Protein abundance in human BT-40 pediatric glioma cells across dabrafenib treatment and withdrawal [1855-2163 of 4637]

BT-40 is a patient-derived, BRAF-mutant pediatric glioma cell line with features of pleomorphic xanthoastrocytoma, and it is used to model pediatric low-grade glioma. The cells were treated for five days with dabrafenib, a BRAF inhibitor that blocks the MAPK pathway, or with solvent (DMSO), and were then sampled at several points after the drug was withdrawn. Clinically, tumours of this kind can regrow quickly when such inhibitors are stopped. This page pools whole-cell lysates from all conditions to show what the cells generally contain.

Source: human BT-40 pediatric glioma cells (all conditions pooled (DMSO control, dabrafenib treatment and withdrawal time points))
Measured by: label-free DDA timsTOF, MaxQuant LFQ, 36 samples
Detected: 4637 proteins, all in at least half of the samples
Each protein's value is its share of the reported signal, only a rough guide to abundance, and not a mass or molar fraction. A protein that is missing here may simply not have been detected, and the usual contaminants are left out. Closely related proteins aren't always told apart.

Gene,Accession,Description,Amount (%)
IK,Q13123,Protein Red,0.011
YY1,P25490,Transcriptional repressor protein YY1,0.011
DDX18,Q9NVP1,ATP-dependent RNA helicase DDX18,0.011
SART1,O43290,U4/U6.U5 tri-snRNP-associated protein 1,0.011
SASH1,O94885,SAM and SH3 domain-containing protein 1,0.011
TTC9C,Q8N5M4,Tetratricopeptide repeat protein 9C,0.011
PYM1,Q9BRP8,Partner of Y14 and mago,0.011
SNX12,Q9UMY4,Sorting nexin-12,0.011
TJP1,Q07157,Tight junction protein 1,0.011
ZNRD2,O60232,Protein ZNRD2,0.011
NOP10,Q9NPE3,H/ACA ribonucleoprotein complex subunit 3,0.011
NUP205,Q92621,Nuclear pore complex protein Nup205,0.011
PIP4K2C,Q8TBX8,Phosphatidylinositol 5-phosphate 4-kinase type-2 gamma,0.011
STAU1,O95793,Double-stranded RNA-binding protein Staufen homolog 1,0.011
ARL1,P40616,ADP-ribosylation factor-like protein 1,0.011
SRP72,O76094,Signal recognition particle subunit SRP72,0.011
BPNT1,O95861,"3'(2'),5'-bisphosphate nucleotidase 1",0.011
PTPN1,P18031,Tyrosine-protein phosphatase non-receptor type 1,0.011
UFM1,P61960,Ubiquitin-fold modifier 1,0.011
PRRC1,Q96M27,Protein PRRC1,0.011
HACL1,Q9UJ83,2-hydroxyacyl-CoA lyase 1,0.011
COX6B1,P14854,Cytochrome c oxidase subunit 6B1,0.011
PSIP1,O75475,PC4 and SFRS1-interacting protein,0.011
TYMS,P04818,Thymidylate synthase,0.011
NDUFS5,O43920,NADH dehydrogenase [ubiquinone] iron-sulfur protein 5,0.011
NUP37,Q8NFH4,Nucleoporin Nup37,0.011
GIGYF2,Q6Y7W6,GRB10-interacting GYF protein 2,0.011
MRPL50,Q8N5N7,Large ribosomal subunit protein mL50,0.011
NIBAN1,Q9BZQ8,Protein Niban 1,0.011
SPART,Q8N0X7,Spartin,0.011
UTP15,Q8TED0,U3 small nucleolar RNA-associated protein 15 homolog,0.011
PPP6C,O00743,Serine/threonine-protein phosphatase 6 catalytic subunit,0.011
CLTB,P09497,Clathrin light chain B,0.011
FHOD1,Q9Y613,FH1/FH2 domain-containing protein 1,0.011
CNOT1,A5YKK6,CCR4-NOT transcription complex subunit 1,0.011
CLIP1,P30622,CAP-Gly domain-containing linker protein 1,0.011
CUL4B,Q13620,Cullin-4B,0.011
PLS1,Q14651,Plastin-1,0.011
RRP12,Q5JTH9,RRP12-like protein,0.011
PRRC2A,P48634,Protein PRRC2A,0.011
ACOT1,Q86TX2,Acyl-coenzyme A thioesterase 1,0.011
NUP214,P35658,Nuclear pore complex protein Nup214,0.011
APEH,P13798,Acylamino-acid-releasing enzyme,0.011
H6PD,O95479,GDH/6PGL endoplasmic bifunctional protein,0.011
NRDC,O43847,Nardilysin,0.011
MAP1B,P46821,Microtubule-associated protein 1B,0.011
UNC45A,Q9H3U1,Protein unc-45 homolog A,0.011
EIF2B5,Q13144,Translation initiation factor eIF2B subunit epsilon,0.011
SCAMP3,O14828,Secretory carrier-associated membrane protein 3,0.011
LSM1,O15116,U6 snRNA-associated Sm-like protein LSm1,0.011
MACROD1,Q9BQ69,ADP-ribose glycohydrolase MACROD1,0.011
PLGRKT,Q9HBL7,Plasminogen receptor (KT),0.011
PNPLA6,Q8IY17,Patatin-like phospholipase domain-containing protein 6,0.011
BRK1,Q8WUW1,Protein BRICK1,0.011
PTPN11,Q06124,Tyrosine-protein phosphatase non-receptor type 11,0.011
MELTF,P08582,Melanotransferrin,0.011
TRIM21,P19474,E3 ubiquitin-protein ligase TRIM21,0.011
MRPS16,Q9Y3D3,Small ribosomal subunit protein bS16m,0.011
CLIP2,Q9UDT6,CAP-Gly domain-containing linker protein 2,0.011
MICALL1,Q8N3F8,MICAL-like protein 1,0.011
SDF2,Q99470,Stromal cell-derived factor 2,0.011
FLII,Q13045,Protein flightless-1 homolog,0.011
BCAT1,P54687,"Branched-chain-amino-acid aminotransferase, cytosolic",0.011
PTP4A2,Q12974,Protein tyrosine phosphatase type IVA 2,0.011
ECE1,P42892,Endothelin-converting enzyme 1,0.011
ATL2,Q8NHH9,Atlastin-2,0.011
LZIC,Q8WZA0,Protein LZIC,0.011
CYRIB,Q9NUQ9,CYFIP-related Rac1 interactor B,0.011
TIMM29,Q9BSF4,Mitochondrial import inner membrane translocase subunit Tim29,0.011
PIP4K2B,P78356,Phosphatidylinositol 5-phosphate 4-kinase type-2 beta,0.011
PRP4K,Q13523,Serine/threonine-protein kinase PRP4 homolog,0.011
GAA,P10253,Lysosomal alpha-glucosidase,0.011
MCMBP,Q9BTE3,Mini-chromosome maintenance complex-binding protein,0.011
TMEM214,Q6NUQ4,Transmembrane protein 214,0.011
DNAJC2,Q99543,DnaJ homolog subfamily C member 2,0.011
POLDIP2,Q9Y2S7,Polymerase delta-interacting protein 2,0.011
GNPDA2,Q8TDQ7,Glucosamine-6-phosphate deaminase 2,0.011
MYO5A,Q9Y4I1,Unconventional myosin-Va,0.01
UMPS,P11172,Uridine 5'-monophosphate synthase,0.01
DCTN4,Q9UJW0,Dynactin subunit 4,0.01
PGM1,P36871,Phosphoglucomutase-1,0.01
NOC2L,Q9Y3T9,Nucleolar complex protein 2 homolog,0.01
OGFR,Q9NZT2,Opioid growth factor receptor,0.01
ALDH16A1,Q8IZ83,Aldehyde dehydrogenase family 16 member A1,0.01
NOLC1,Q14978,Nucleolar and coiled-body phosphoprotein 1,0.01
PSMF1,Q92530,Proteasome inhibitor PI31 subunit,0.01
PRSS23,O95084,Serine protease 23,0.01
DOHH,Q9BU89,Deoxyhypusine hydroxylase,0.01
ADAM17,P78536,Disintegrin and metalloproteinase domain-containing protein 17,0.01
ROCK2,O75116,Rho-associated protein kinase 2,0.01
SRP54,P61011,Signal recognition particle subunit SRP54,0.01
FAHD1,Q6P587,"Oxaloacetate tautomerase FAHD1, mitochondrial",0.01
UBQLN4,Q9NRR5,Ubiquilin-4,0.01
SEC23B,Q15437,Protein transport protein Sec23B,0.01
FNTA,P49354,Protein farnesyltransferase/geranylgeranyltransferase type-1 subunit alpha,0.01
PIR,O00625,Pirin,0.01
ITPR3,Q14573,"Inositol 1,4,5-trisphosphate-gated calcium channel ITPR3",0.01
RDH11,Q8TC12,Retinol dehydrogenase 11,0.01
RPF2,Q9H7B2,Ribosome production factor 2 homolog,0.01
PGM2,Q96G03,Phosphopentomutase,0.01
PHLDB1,Q86UU1,Pleckstrin homology-like domain family B member 1,0.01
MRPL15,Q9P015,Large ribosomal subunit protein uL15m,0.01
RPL36AL/RPL36A,Q969Q0,Ribosomal protein eL42-like,0.01
NUDT19,A8MXV4,Acyl-coenzyme A diphosphatase NUDT19,0.01
AFG3L2,Q9Y4W6,Mitochondrial inner membrane m-AAA protease component AFG3L2,0.01
POLR2J/POLR2J3/POLR2J2,P52435,DNA-directed RNA polymerase II subunit RPB11-a,0.01
GRB2,P62993,Growth factor receptor-bound protein 2,0.01
SCCPDH,Q8NBX0,Saccharopine dehydrogenase-like oxidoreductase,0.01
LAS1L,Q9Y4W2,Ribosomal biogenesis protein LAS1L,0.01
ANTXR2,P58335,Anthrax toxin receptor 2,0.01
ASMTL,O95671,Probable bifunctional dTTP/UTP pyrophosphatase/methyltransferase protein,0.01
IDH3G,P51553,"Isocitrate dehydrogenase [NAD] subunit gamma, mitochondrial",0.01
TSG101,Q99816,Tumor susceptibility gene 101 protein,0.01
SKIC3,Q6PGP7,Superkiller complex protein 3,0.01
TMEM165,Q9HC07,Putative divalent cation/proton antiporter TMEM165,0.01
STAG2,Q8N3U4,Cohesin subunit SA-2,0.01
RELA,Q04206,Transcription factor p65,0.01
EGFR,P00533,Epidermal growth factor receptor,0.01
VIRMA,Q69YN4,Protein virilizer homolog,0.01
NDUFAF2,Q8N183,NADH dehydrogenase [ubiquinone] 1 alpha subcomplex assembly factor 2,0.01
ZMPSTE24,O75844,CAAX prenyl protease 1 homolog,0.01
HEBP2,Q9Y5Z4,Heme-binding protein 2,0.01
AFDN,P55196,Afadin,0.01
GORASP2,Q9H8Y8,Golgi reassembly-stacking protein 2,0.01
PDIA5,Q14554,Protein disulfide-isomerase A5,0.01
SUPT6H,Q7KZ85,Transcription elongation factor SPT6,0.01
IFT27,Q9BW83,Intraflagellar transport protein 27 homolog,0.01
SRPRB,Q9Y5M8,Signal recognition particle receptor subunit beta,0.01
SCD,O00767,Stearoyl-CoA desaturase,0.01
SMARCC1,Q92922,SWI/SNF complex subunit SMARCC1,0.01
SARS2,Q9NP81,"Serine--tRNA ligase, mitochondrial",0.01
RRAS2,P62070,Ras-related protein R-Ras2,0.01
KRT18,P05783,"Keratin, type I cytoskeletal 18",0.01
ABCF2,Q9UG63,ATP-binding cassette sub-family F member 2,0.01
IGBP1,P78318,Immunoglobulin-binding protein 1,0.01
CDC42BPB,Q9Y5S2,Serine/threonine-protein kinase MRCK beta,0.01
PWP2,Q15269,Periodic tryptophan protein 2 homolog,0.01
PLPBP,O94903,Pyridoxal phosphate homeostasis protein,0.01
UTP14A,Q9BVJ6,U3 small nucleolar RNA-associated protein 14 homolog A,0.01
DIS3,Q9Y2L1,Exosome complex exonuclease RRP44,0.01
UBE2Z,Q9H832,Ubiquitin-conjugating enzyme E2 Z,0.01
SEPTIN8,Q92599,Septin-8,0.01
TBC1D5,Q92609,TBC1 domain family member 5,0.01
SVIL,O95425,Supervillin,0.01
NUCB1,Q02818,Nucleobindin-1,0.01
CNTNAP1,P78357,Contactin-associated protein 1,0.01
MRPL38,Q96DV4,Large ribosomal subunit protein mL38,0.01
N4BP2,Q86UW6,NEDD4-binding protein 2,0.01
MIX23,Q4VC31,Protein MIX23,0.01
AKR1C2,P52895,Aldo-keto reductase family 1 member C2,0.01
CD109,Q6YHK3,CD109 antigen,0.01
ELMOD2,Q8IZ81,ELMO domain-containing protein 2,0.01
SNX8,Q9Y5X2,Sorting nexin-8,0.01
OTUD6B,Q8N6M0,Deubiquitinase OTUD6B,0.01
NIF3L1,Q9GZT8,NIF3-like protein 1,0.01
HAT1,O14929,Histone acetyltransferase type B catalytic subunit,0.01
MYO6,Q9UM54,Unconventional myosin-VI,0.01
OPTN,Q96CV9,Optineurin,0.01
PKIG,Q9Y2B9,cAMP-dependent protein kinase inhibitor gamma,0.01
TEX10,Q9NXF1,Testis-expressed protein 10,0.01
UHRF1,Q96T88,E3 ubiquitin-protein ligase UHRF1,0.01
TUBG1/TUBG2,P23258,Tubulin gamma-1 chain,0.01
USP9X,Q93008,Ubiquitin carboxyl-terminal hydrolase 9X,0.0099
GATAD2B,Q8WXI9,Transcriptional repressor p66-beta,0.0099
UBR1,Q8IWV7,E3 ubiquitin-protein ligase UBR1,0.0099
NDC1,Q9BTX1,Nucleoporin NDC1,0.0099
EXOSC6,Q5RKV6,Exosome complex component MTR3,0.0099
NTPCR,Q9BSD7,Cancer-related nucleoside-triphosphatase,0.0099
CDC42EP1,Q00587,Cdc42 effector protein 1,0.0099
MTA2,O94776,Metastasis-associated protein MTA2,0.0099
NT5C,Q8TCD5,"5'(3')-deoxyribonucleotidase, cytosolic type",0.0099
ANKFY1,Q9P2R3,Rabankyrin-5,0.0099
NDUFA11,Q86Y39,NADH dehydrogenase [ubiquinone] 1 alpha subcomplex subunit 11,0.0099
NFKB1,P19838,Nuclear factor NF-kappa-B p105 subunit,0.0099
RAB5A,P20339,Ras-related protein Rab-5A,0.0099
SHC1,P29353,SHC-transforming protein 1,0.0099
HS1BP3,Q53T59,HCLS1-binding protein 3,0.0099
HDDC2,Q7Z4H3,5'-deoxynucleotidase HDDC2,0.0099
MYO1E,Q12965,Unconventional myosin-Ie,0.0099
PGRMC1,O00264,Membrane-associated progesterone receptor component 1,0.0099
LSS,P48449,Lanosterol synthase,0.0099
IFI44L,Q53G44,Interferon-induced protein 44-like,0.0099
CCN2,P29279,CCN family member 2,0.0098
ECI1,P42126,"Enoyl-CoA delta isomerase 1, mitochondrial",0.0098
NUCKS1,Q9H1E3,Nuclear ubiquitous casein and cyclin-dependent kinase substrate 1,0.0098
ATG5,Q9H1Y0,Autophagy protein 5,0.0098
APP,P05067,Amyloid-beta precursor protein,0.0098
LIN7C,Q9NUP9,Protein lin-7 homolog C,0.0098
DRAP1,Q14919,Dr1-associated corepressor,0.0098
FAM50A,Q14320,Protein FAM50A,0.0098
IAH1,Q2TAA2,Isoamyl acetate-hydrolyzing esterase 1 homolog,0.0098
DCBLD2,Q96PD2,"Discoidin, CUB and LCCL domain-containing protein 2",0.0098
LYAR,Q9NX58,Cell growth-regulating nucleolar protein,0.0097
PDS5B,Q9NTI5,Sister chromatid cohesion protein PDS5 homolog B,0.0097
EPN1,Q9Y6I3,Epsin-1,0.0097
OAT,P04181,"Ornithine aminotransferase, mitochondrial",0.0097
VRK1,Q99986,Serine/threonine-protein kinase VRK1,0.0097
GSTT1,P30711,Glutathione S-transferase theta-1,0.0097
GLIPR2,Q9H4G4,Golgi-associated plant pathogenesis-related protein 1,0.0097
WASH3P/WASH2P/WASHC1,C4AMC7,Putative WAS protein family homolog 3,0.0097
ECH1,Q13011,"Delta(3,5)-Delta(2,4)-dienoyl-CoA isomerase, mitochondrial",0.0097
WDR75,Q8IWA0,WD repeat-containing protein 75,0.0097
PLBD2,Q8NHP8,Putative phospholipase B-like 2,0.0097
STRN,O43815,Striatin,0.0097
FRMD4A,Q9P2Q2,FERM domain-containing protein 4A,0.0097
MAN1B1,Q9UKM7,"Endoplasmic reticulum mannosyl-oligosaccharide 1,2-alpha-mannosidase",0.0097
ZFPL1,O95159,Zinc finger protein-like 1,0.0097
PARP4,Q9UKK3,Protein mono-ADP-ribosyltransferase PARP4,0.0097
SNW1,Q13573,SNW domain-containing protein 1,0.0097
ARL3,P36405,ADP-ribosylation factor-like protein 3,0.0097
MAP7D1,Q3KQU3,MAP7 domain-containing protein 1,0.0096
CDK6,Q00534,Cyclin-dependent kinase 6,0.0096
QRICH1,Q2TAL8,Transcriptional regulator QRICH1,0.0096
MRPS11,P82912,Small ribosomal subunit protein uS11m,0.0096
ERLIN1,O75477,Erlin-1,0.0096
SEL1L,Q9UBV2,Protein sel-1 homolog 1,0.0096
PDCD10,Q9BUL8,Programmed cell death protein 10,0.0096
ECM1,Q16610,Extracellular matrix protein 1,0.0096
YTHDF1,Q9BYJ9,YTH domain-containing family protein 1,0.0096
AP3M1,Q9Y2T2,AP-3 complex subunit mu-1,0.0096
SKIC2,Q15477,Superkiller complex protein 2,0.0096
BUD31,P41223,Protein BUD31 homolog,0.0096
ARFGEF1,Q9Y6D6,Brefeldin A-inhibited guanine nucleotide-exchange protein 1,0.0096
NDE1,Q9NXR1,Nuclear distribution protein nudE homolog 1,0.0096
ACAA1,P09110,"3-ketoacyl-CoA thiolase, peroxisomal",0.0096
NUP160,Q12769,Nuclear pore complex protein Nup160,0.0096
ARPP19,P56211,cAMP-regulated phosphoprotein 19,0.0096
PAFAH1B3,Q15102,Platelet-activating factor acetylhydrolase IB subunit alpha1,0.0096
MRPS25,P82663,Small ribosomal subunit protein mS25,0.0095
PTGES,O14684,Prostaglandin E synthase,0.0095
SEH1L,Q96EE3,Nucleoporin SEH1,0.0095
PPP1R8,Q12972,Nuclear inhibitor of protein phosphatase 1,0.0095
NRCAM,Q92823,Neuronal cell adhesion molecule,0.0095
NUDT3,O95989,Diphosphoinositol polyphosphate phosphohydrolase 1,0.0095
GLB1,P16278,Beta-galactosidase,0.0095
PPP1R2/PPP1R2B,P41236,Protein phosphatase inhibitor 2,0.0095
TOR1A,O14656,Torsin-1A,0.0095
CEBPZ,Q03701,CCAAT/enhancer-binding protein zeta,0.0095
SLTM,Q9NWH9,SAFB-like transcription modulator,0.0095
STAT2,P52630,Signal transducer and activator of transcription 2,0.0095
DBT,P11182,"Lipoamide acyltransferase component of branched-chain alpha-keto acid dehydrogenase complex, mitochondrial",0.0095
RAP1A,P62834,Ras-related protein Rap-1A,0.0095
RAB3GAP1,Q15042,Rab3 GTPase-activating protein catalytic subunit,0.0095
GIPC1,O14908,PDZ domain-containing protein GIPC1,0.0095
TRA2A,Q13595,Transformer-2 protein homolog alpha,0.0095
LSM6,P62312,U6 snRNA-associated Sm-like protein LSm6,0.0095
LZTFL1,Q9NQ48,Leucine zipper transcription factor-like protein 1,0.0094
GTPBP1,O00178,GTP-binding protein 1,0.0094
MFAP1,P55081,Microfibrillar-associated protein 1,0.0094
CBL,P22681,E3 ubiquitin-protein ligase CBL,0.0094
MRPS34,P82930,Small ribosomal subunit protein mS34,0.0094
ADAM10,O14672,Disintegrin and metalloproteinase domain-containing protein 10,0.0094
CD276,Q5ZPR3,CD276 antigen,0.0094
POLR1D,P0DPB6,DNA-directed RNA polymerases I and III subunit RPAC2,0.0094
AP2S1,P53680,AP-2 complex subunit sigma,0.0094
PPP6R3,Q5H9R7,Serine/threonine-protein phosphatase 6 regulatory subunit 3,0.0094
SSR1,P43307,Translocon-associated protein subunit alpha,0.0094
XRCC1,P18887,DNA repair protein XRCC1,0.0094
KIFBP,Q96EK5,KIF-binding protein,0.0094
HINT2,Q9BX68,Adenosine 5'-monophosphoramidase HINT2,0.0094
RNF20,Q5VTR2,E3 ubiquitin-protein ligase BRE1A,0.0094
NCBP1,Q09161,Nuclear cap-binding protein subunit 1,0.0094
GPD2,P43304,"Glycerol-3-phosphate dehydrogenase, mitochondrial",0.0094
EXOC4,Q96A65,Exocyst complex component 4,0.0094
MFN1,Q8IWA4,Mitofusin-1,0.0093
BCKDHA,P12694,"2-oxoisovalerate dehydrogenase subunit alpha, mitochondrial",0.0093
HMGCL,P35914,"Hydroxymethylglutaryl-CoA lyase, mitochondrial",0.0093
DLG1,Q12959,Disks large homolog 1,0.0093
P3H4,Q92791,Endoplasmic reticulum protein SC65,0.0093
APOBEC3C,Q9NRW3,DNA dC->dU-editing enzyme APOBEC-3C,0.0093
GIT2,Q14161,ARF GTPase-activating protein GIT2,0.0093
ENOPH1,Q9UHY7,Enolase-phosphatase E1,0.0093
PLSCR1,O15162,Phospholipid scramblase 1,0.0093
RIN1,Q13671,Ras and Rab interactor 1,0.0093
STK24,Q9Y6E0,Serine/threonine-protein kinase 24,0.0093
TOLLIP,Q9H0E2,Toll-interacting protein,0.0093
CASP8,Q14790,Caspase-8,0.0093
ADNP,Q9H2P0,Activity-dependent neuroprotector homeobox protein,0.0093
MRPL32,Q9BYC8,Large ribosomal subunit protein bL32m,0.0093
PRKACB,P22694,cAMP-dependent protein kinase catalytic subunit beta,0.0093
EML4,Q9HC35,Echinoderm microtubule-associated protein-like 4,0.0093
EEF1E1,O43324,Eukaryotic translation elongation factor 1 epsilon-1,0.0093
PDPR,Q8NCN5,"Pyruvate dehydrogenase phosphatase regulatory subunit, mitochondrial",0.0093
BOD1L1,Q8NFC6,Biorientation of chromosomes in cell division protein 1-like 1,0.0093
IDE,P14735,Insulin-degrading enzyme,0.0092
DRG1,Q9Y295,Developmentally-regulated GTP-binding protein 1,0.0092
PIH1D1,Q9NWS0,PIH1 domain-containing protein 1,0.0092
CIP2A,Q8TCG1,Protein CIP2A,0.0092
PGAM5,Q96HS1,"Serine/threonine-protein phosphatase PGAM5, mitochondrial",0.0092
ZC3H15,Q8WU90,Zinc finger CCCH domain-containing protein 15,0.0092
NLN,Q9BYT8,"Neurolysin, mitochondrial",0.0092
NUP88,Q99567,Nuclear pore complex protein Nup88,0.0092
MVK,Q03426,Mevalonate kinase,0.0092
EXOSC1,Q9Y3B2,Exosome complex component CSL4,0.0092
LANCL2,Q9NS86,LanC-like protein 2,0.0092
UBP1,Q9NZI7,Upstream-binding protein 1,0.0092
NIT1,Q86X76,Deaminated glutathione amidase,0.0092
SRPK1,Q96SB4,SRSF protein kinase 1,0.0092
ORMDL2,Q53FV1,ORM1-like protein 2,0.0092
CPSF2,Q9P2I0,Cleavage and polyadenylation specificity factor subunit 2,0.0092
OAS1,P00973,2'-5'-oligoadenylate synthase 1,0.0091
AP1G1,O43747,AP-1 complex subunit gamma-1,0.0091
DHRS7,Q9Y394,Dehydrogenase/reductase SDR family member 7,0.0091
NAPG,Q99747,Gamma-soluble NSF attachment protein,0.0091
SAR1B,Q9Y6B6,Small COPII coat GTPase SAR1B,0.0091
NAGA,P17050,Alpha-N-acetylgalactosaminidase,0.0091
TLN2,Q9Y4G6,Talin-2,0.0091
CAMK1,Q14012,Calcium/calmodulin-dependent protein kinase type 1,0.0091
EXOC1,Q9NV70,Exocyst complex component 1,0.0091